Proteome of Escherichia coli clinical isolate MS14386 after 2 h in RPMI 1640 medium [1-272 of 1905]

This E. coli strain, MS14386, was isolated from the blood of a patient with sepsis. For this experiment it was pregrown overnight in lysogeny broth and then shaken in RPMI 1640 medium at 37 °C for 2 h. Proteins from bead-beaten whole cells were quantified by SWATH mass spectrometry.

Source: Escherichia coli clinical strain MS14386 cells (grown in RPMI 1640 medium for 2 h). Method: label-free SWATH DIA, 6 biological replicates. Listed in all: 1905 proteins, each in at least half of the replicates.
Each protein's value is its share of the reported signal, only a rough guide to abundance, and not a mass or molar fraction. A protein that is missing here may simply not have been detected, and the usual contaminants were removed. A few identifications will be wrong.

rank	gene	protein	abundance (%)
1	gadB	Glutamate decarboxylase beta	4
2	tufB	Elongation factor Tu 2	3.9
3	groEL	Chaperonin GroEL	2.4
4	dps	DNA protection during starvation protein	2.3
5	pflB	Formate acetyltransferase 1	2
6	ibpB	Small heat shock protein IbpB	1.5
7	grcA	Autonomous glycyl radical cofactor	1.4
8	dnaK	Chaperone protein DnaK	1.3
9	clpB	Chaperone protein ClpB	1
10	groES	Co-chaperonin GroES	0.98
11	pgk	Phosphoglycerate kinase	0.96
12	fusA	Elongation factor G	0.95
13	eno	Enolase	0.86
14	hupA	DNA-binding protein HU-alpha	0.85
15	adhE	Bifunctional aldehyde-alcohol dehydrogenase AdhE	0.84
16	crr	PTS system glucose-specific EIIA component	0.8
17	rplB	Large ribosomal subunit protein uL2	0.8
18	gapA	Glyceraldehyde-3-phosphate dehydrogenase A	0.79
19	glyA	Serine hydroxymethyltransferase	0.75
20	aceE	Pyruvate dehydrogenase E1 component	0.74
21	tsf	Elongation factor Ts	0.74
22	rplF	Large ribosomal subunit protein uL6	0.71
23	osmY	Osmotically-inducible protein Y	0.69
24	rplL	Large ribosomal subunit protein bL12	0.69
25	glpK	Glycerol kinase	0.66
26	hns	DNA-binding protein H-NS	0.65
27	rplI	Large ribosomal subunit protein bL9	0.59
28	ompA	Outer membrane protein A	0.58
29	aceF	Dihydrolipoyllysine-residue acetyltransferase component of pyruvate dehydrogenase complex	0.56
30	rpoC	DNA-directed RNA polymerase subunit beta'	0.55
31	tig	Trigger factor	0.53
32	fbaA	Fructose-bisphosphate aldolase class 2	0.52
33	ahpC	Alkyl hydroperoxide reductase C	0.52
34	rpoB	DNA-directed RNA polymerase subunit beta	0.51
35	slp	Outer membrane protein Slp	0.5
36	bfr	Bacterioferritin	0.5
37	rpsD	Small ribosomal subunit protein uS4	0.49
38	yjbJ	UPF0337 protein YjbJ	0.47
39	rpsA	Small ribosomal subunit protein bS1	0.47
40	atpD	ATP synthase subunit beta	0.47
41	rpsH	Small ribosomal subunit protein uS8	0.46
42	atpA	ATP synthase subunit alpha	0.46
43	fbaB	Fructose-bisphosphate aldolase class 1	0.45
44	ptsI	Phosphoenolpyruvate-protein phosphotransferase	0.44
45	rplC	Large ribosomal subunit protein uL3	0.44
46	kbp	Potassium binding protein Kbp	0.44
47	rplA	Large ribosomal subunit protein uL1	0.44
48	rplD	Large ribosomal subunit protein uL4	0.43
49	aspA	Aspartate ammonia-lyase	0.42
50	rplO	Large ribosomal subunit protein uL15	0.4
51	rplR	Large ribosomal subunit protein uL18	0.39
52	icd	Isocitrate dehydrogenase [NADP]	0.37
53	rpsG	Small ribosomal subunit protein uS7	0.37
54	acnA	Aconitate hydratase A	0.36
55	ygiW	Protein YgiW	0.36
56	rplE	Large ribosomal subunit protein uL5	0.36
57	rpoA	DNA-directed RNA polymerase subunit alpha	0.36
58	purA	Adenylosuccinate synthetase	0.34
59	sucB	Dihydrolipoyllysine-residue succinyltransferase component of 2-oxoglutarate dehydrogenase complex	0.34
60	lpdA	Dihydrolipoyl dehydrogenase	0.33
61	pykF	Pyruvate kinase I	0.33
62	rplK	Large ribosomal subunit protein uL11	0.33
63	pta	Phosphate acetyltransferase	0.33
64	rpsJ	Small ribosomal subunit protein uS10	0.33
65	cysK	Cysteine synthase A	0.33
66	mdh	Malate dehydrogenase	0.32
67	sucC	Succinate--CoA ligase [ADP-forming] subunit beta	0.32
68	rpsT	Small ribosomal subunit protein bS20	0.31
69	glpQ	Glycerophosphodiester phosphodiesterase, periplasmic	0.31
70	hyaB	Hydrogenase-1 large chain	0.31
71	fabB	3-oxoacyl-[acyl-carrier-protein] synthase 1	0.31
72	rpsE	Small ribosomal subunit protein uS5	0.3
73	rpsL	Small ribosomal subunit protein uS12	0.3
74	talB	Transaldolase B	0.3
75	sodB	Superoxide dismutase [Fe]	0.3
76	rplV	Large ribosomal subunit protein uL22	0.3
77	rpsF	Small ribosomal subunit protein bS6	0.3
78	acnB	Aconitate hydratase B	0.29
79	tnaA	Tryptophanase	0.29
80	fabI	Enoyl-[acyl-carrier-protein] reductase [NADH] FabI	0.29
81	htpG	Chaperone protein HtpG	0.29
82	rplQ	Large ribosomal subunit protein bL17	0.29
83	poxB	Pyruvate dehydrogenase [ubiquinone]	0.28
84	pykA	Pyruvate kinase II	0.28
85	ihfA	Integration host factor subunit alpha	0.28
86	adk	Adenylate kinase	0.28
87	gltA	Citrate synthase	0.26
88	ppa	Inorganic pyrophosphatase	0.25
89	talA	Transaldolase A	0.25
90	rpsS	Small ribosomal subunit protein uS19	0.25
91	rplJ	Large ribosomal subunit protein uL10	0.24
92	rplX	Large ribosomal subunit protein uL24	0.24
93	katG	Catalase-peroxidase	0.24
94	ppsA	Phosphoenolpyruvate synthase	0.24
95	hupB	DNA-binding protein HU-beta	0.24
96	deoB	Phosphopentomutase	0.23
97	yqjD	Uncharacterized protein YqjD	0.23
98	wrbA	NAD(P)H dehydrogenase (quinone)	0.23
99	rplU	Large ribosomal subunit protein bL21	0.23
100	rpsI	Small ribosomal subunit protein uS9	0.23
101	ycaC	Probable hydrolase YcaC	0.23
102	pgi	Glucose-6-phosphate isomerase	0.22
103	rpsC	Small ribosomal subunit protein uS3	0.22
104	tktA	Transketolase 1	0.21
105	sucD	Succinate--CoA ligase [ADP-forming] subunit alpha	0.21
106	fliC	Flagellin	0.21
107	alaS	Alanine--tRNA ligase	0.21
108	deoD	Purine nucleoside phosphorylase DeoD-type	0.21
109	rpsB	Small ribosomal subunit protein uS2	0.21
110	oppA	Periplasmic oligopeptide-binding protein OppA	0.2
111	hchA	Protein/nucleic acid deglycase 1	0.2
112	rpsK	Small ribosomal subunit protein uS11	0.2
113	pnp	Polyribonucleotide nucleotidyltransferase	0.19
114	osmE	Osmotically-inducible putative lipoprotein OsmE	0.19
115	thrS	Threonine--tRNA ligase	0.19
116	prs	Ribose-phosphate pyrophosphokinase	0.19
117	sdhA	Succinate dehydrogenase flavoprotein subunit	0.19
118	rplS	Large ribosomal subunit protein bL19	0.18
119	hslU	ATP-dependent protease ATPase subunit HslU	0.18
120	elaB	Protein ElaB	0.18
121	rpsM	Small ribosomal subunit protein uS13	0.18
122	rpsU	Small ribosomal subunit protein bS21	0.18
123	tpiA	Triosephosphate isomerase	0.18
124	skp	Chaperone protein Skp	0.17
125	rpsP	Small ribosomal subunit protein bS16	0.17
126	yfbU	UPF0304 protein YfbU	0.17
127	lysU	Lysine--tRNA ligase, heat inducible	0.17
128	ydfZ	Putative selenoprotein YdfZ	0.17
129	gnd	6-phosphogluconate dehydrogenase, decarboxylating	0.17
130	ridA	2-iminobutanoate/2-iminopropanoate deaminase	0.17
131	grxB	Glutaredoxin 2	0.17
132	gpmA	2,3-bisphosphoglycerate-dependent phosphoglycerate mutase	0.17
133	rpsO	Small ribosomal subunit protein uS15	0.16
134	glnA	Glutamine synthetase	0.16
135	ansB	L-asparaginase 2	0.16
136	narG	Respiratory nitrate reductase 1 alpha chain	0.16
137	aspC	Aspartate aminotransferase	0.16
138	sucA	2-oxoglutarate dehydrogenase E1 component	0.16
139	cydA	Cytochrome bd-I ubiquinol oxidase subunit 1	0.16
140	rho	Transcription termination factor Rho	0.15
141	ftsZ	Cell division protein FtsZ	0.15
142	manX	PTS system mannose-specific EIIAB component	0.15
143	lon	Lon protease	0.15
144	rplM	Large ribosomal subunit protein uL13	0.15
145	rpmD	Large ribosomal subunit protein uL30	0.15
146	tktB	Transketolase 2	0.15
147	degP	Periplasmic serine endoprotease DegP	0.15
148	carB	Carbamoyl phosphate synthase large chain	0.14
149	purL	Phosphoribosylformylglycinamidine synthase	0.14
150	rplT	Large ribosomal subunit protein bL20	0.14
151	gadC	Glutamate/gamma-aminobutyrate antiporter	0.14
152	pepD	Cytosol non-specific dipeptidase	0.14
153	frr	Ribosome-recycling factor	0.14
154	ybjP	Uncharacterized lipoprotein YbjP	0.14
155	rplY	Large ribosomal subunit protein bL25	0.14
156	rpsR	Small ribosomal subunit protein bS18	0.14
157	katE	Catalase HPII	0.13
158	serS	Serine--tRNA ligase	0.13
159	rplN	Large ribosomal subunit protein uL14	0.13
160	ppiB	Peptidyl-prolyl cis-trans isomerase B	0.13
161	rpmG	Large ribosomal subunit protein bL33	0.13
162	mdtE	Multidrug resistance protein MdtE	0.13
163	guaB	Inosine-5'-monophosphate dehydrogenase	0.13
164	ydgA	Protein YdgA	0.12
165	hdeB	Acid stress chaperone HdeB	0.12
166	cspE	Cold shock-like protein CspE	0.12
167	trxA	Thioredoxin 1	0.12
168	ettA	Energy-dependent translational throttle protein EttA	0.12
169	fkpA	FKBP-type peptidyl-prolyl cis-trans isomerase FkpA	0.12
170	asnS	Asparagine--tRNA ligase	0.12
171	ilvC	Ketol-acid reductoisomerase (NADP(+))	0.12
172	udp	Uridine phosphorylase	0.12
173	arcA	Aerobic respiration control protein ArcA	0.12
174	aspS	Aspartate--tRNA ligase	0.12
175	frdA	Fumarate reductase flavoprotein subunit	0.12
176	sseA	3-mercaptopyruvate sulfurtransferase	0.12
177	pckA	Phosphoenolpyruvate carboxykinase (ATP)	0.12
178	guaA	GMP synthase [glutamine-hydrolyzing]	0.12
179	uspF	Universal stress protein F	0.11
180	asnA	Aspartate--ammonia ligase	0.11
181	purH	Bifunctional purine biosynthesis protein PurH	0.11
182	ackA	Acetate kinase	0.11
183	glmS	Glutamine--fructose-6-phosphate aminotransferase [isomerizing]	0.11
184	luxS	S-ribosylhomocysteine lyase	0.11
185	fabG	3-oxoacyl-[acyl-carrier-protein] reductase FabG	0.11
186	hldD	ADP-L-glycero-D-manno-heptose-6-epimerase	0.11
187	pepN	Aminopeptidase N	0.11
188	uspA	Universal stress protein A	0.11
189	infB	Translation initiation factor IF-2	0.11
190	dapD	2,3,4,5-tetrahydropyridine-2,6-dicarboxylate N-succinyltransferase	0.11
191	glyS	Glycine--tRNA ligase beta subunit	0.1
192	ptsH	Phosphocarrier protein HPr	0.1
193	slyB	Outer membrane lipoprotein SlyB	0.1
194	ftsH	ATP-dependent zinc metalloprotease FtsH	0.1
195	kdsA	2-dehydro-3-deoxyphosphooctonate aldolase	0.1
196	ileS	Isoleucine--tRNA ligase	0.1
197	valS	Valine--tRNA ligase	0.1
198	dkgA	Methylglyoxal reductase DkgA	0.099
199	yegP	UPF0339 protein YegP	0.099
200	agp	Glucose-1-phosphatase	0.099
201	cspC	Cold shock-like protein CspC	0.099
202	proS	Proline--tRNA ligase	0.098
203	nusA	Transcription termination/antitermination protein NusA	0.097
204	gltI	Glutamate/aspartate import solute-binding protein	0.096
205	maeB	NADP-dependent malic enzyme	0.096
206	acrA	Multidrug efflux pump subunit AcrA	0.095
207	pgm	Phosphoglucomutase	0.095
208	leuS	Leucine--tRNA ligase	0.095
209	pyrG	CTP synthase	0.094
210	pfkA	ATP-dependent 6-phosphofructokinase isozyme 1	0.093
211	upp	Uracil phosphoribosyltransferase	0.092
212	asnB	Asparagine synthetase B [glutamine-hydrolyzing]	0.092
213	rbsB	Ribose import binding protein RbsB	0.092
214	rpmB	Large ribosomal subunit protein bL28	0.092
215	rpmC	Large ribosomal subunit protein uL29	0.091
216	yajQ	Nucleotide-binding protein YajQ	0.091
217	ygfZ	tRNA-modifying protein YgfZ	0.091
218	slyD	FKBP-type peptidyl-prolyl cis-trans isomerase SlyD	0.091
219	nuoG	NADH-quinone oxidoreductase subunit G	0.091
220	rpiA	Ribose-5-phosphate isomerase A	0.09
221	yahK	Aldehyde reductase YahK	0.09
222	aceA	Isocitrate lyase	0.089
223	yghA	Uncharacterized oxidoreductase YghA	0.088
224	sdhB	Succinate dehydrogenase iron-sulfur subunit	0.088
225	rpoD	RNA polymerase sigma factor RpoD	0.088
226	rpsQ	Small ribosomal subunit protein uS17	0.087
227	kbl	2-amino-3-ketobutyrate coenzyme A ligase	0.086
228	ppc	Phosphoenolpyruvate carboxylase	0.086
229	bamA	Outer membrane protein assembly factor BamA	0.085
230	mglB	D-galactose/methyl-galactoside binding periplasmic protein MglB	0.085
231	atpF	ATP synthase subunit b	0.084
232	pheT	Phenylalanine--tRNA ligase beta subunit	0.084
233	purC	Phosphoribosylaminoimidazole-succinocarboxamide synthase	0.084
234	hflK	Modulator of FtsH protease HflK	0.083
235	purD	Phosphoribosylamine--glycine ligase	0.083
236	putA	Bifunctional protein PutA	0.083
237	thrA	Bifunctional aspartokinase/homoserine dehydrogenase 1	0.082
238	tpx	Thiol peroxidase	0.082
239	grxC	Glutaredoxin 3	0.081
240	ydgH	Protein YdgH	0.08
241	hdeA	Acid stress chaperone HdeA	0.08
242	rne	Ribonuclease E	0.08
243	nuoC	NADH-quinone oxidoreductase subunit C/D	0.078
244	ybeL	Uncharacterized protein YbeL	0.078
245	pgl	6-phosphogluconolactonase	0.078
246	recA	Protein RecA	0.077
247	deoA	Thymidine phosphorylase	0.076
248	prlC	Oligopeptidase A	0.075
249	acuI	Probable acrylyl-CoA reductase AcuI	0.075
250	serC	Phosphoserine aminotransferase	0.074
251	rpmA	Large ribosomal subunit protein bL27	0.074
252	ppiD	Periplasmic chaperone PpiD	0.073
253	minD	Septum site-determining protein MinD	0.072
254	gyrA	DNA gyrase subunit A	0.072
255	rraA	Regulator of ribonuclease activity A	0.072
256	dapA	4-hydroxy-tetrahydrodipicolinate synthase	0.071
257	trpA	Tryptophan synthase alpha chain	0.071
258	mreB	Cell shape-determining protein MreB	0.07
259	P32132	ribosome-dependent GTPase TypA	0.07
260	osmC	Peroxiredoxin OsmC	0.07
261	gcvP	Glycine dehydrogenase (decarboxylating)	0.069
262	accC	Biotin carboxylase	0.069
263	purB	Adenylosuccinate lyase	0.069
264	yggE	Uncharacterized protein YggE	0.069
265	zwf	Glucose-6-phosphate 1-dehydrogenase	0.069
266	hflC	Modulator of FtsH protease HflC	0.068
267	ygdI	Uncharacterized lipoprotein YgdI	0.066
268	uspE	Universal stress protein E	0.066
269	sspA	Stringent starvation protein A	0.065
270	hemL	Glutamate-1-semialdehyde 2,1-aminomutase	0.065
271	aidB	Putative acyl-CoA dehydrogenase AidB	0.065
272	purT	Formate-dependent phosphoribosylglycinamide formyltransferase	0.065

Glutamate decarboxylase GadB, part of the acid-resistance system, is the most abundant protein here, ahead of EF-Tu and GroEL. The small heat-shock protein IbpB also ranks high, which suggests some protein-folding stress. Plasmid conjugation and replication proteins (TraV, RepB) are detected at low levels, which fits a strain that carries plasmids.